**Ppp1r17 G-substrate phosphatase inhibitor in Rattus norvegicus**

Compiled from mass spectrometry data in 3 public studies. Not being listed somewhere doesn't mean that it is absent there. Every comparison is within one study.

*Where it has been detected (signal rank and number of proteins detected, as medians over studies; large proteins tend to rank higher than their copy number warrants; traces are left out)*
• cerebellar white matter — no. 1300 of 4900 (1 study)
• cerebellum molecular layer — no. 1800 of 5100 (1 study)
• brain — no. 3000 of 6100 (2 studies, 2000 to 3900)